Title: Chaperonin containing TCP1 subunit 6 (Tcp-1zeta) in Drosophila melanogaster

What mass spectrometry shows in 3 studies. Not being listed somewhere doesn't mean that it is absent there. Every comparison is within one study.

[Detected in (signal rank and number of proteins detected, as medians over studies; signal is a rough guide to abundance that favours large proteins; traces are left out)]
whole body: #260 of 3100 (1 study)
male accessory gland: #650 of 1500 (1 study)
female reproductive tract: #700 of 1700 (1 study)

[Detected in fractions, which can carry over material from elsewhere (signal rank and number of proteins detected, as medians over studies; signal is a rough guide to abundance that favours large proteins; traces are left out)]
L2-4 cells, cytoplasm: #93 of 3300 (1 study)
L2-4 cells, soluble nuclear extract: #130 of 3800 (1 study)
L2-4 cells, membranes: #130 of 3900 (1 study)
L2-4 cells, chromatin: #160 of 3400 (1 study)
L2-4 cells, final pellet: #240 of 3300 (1 study)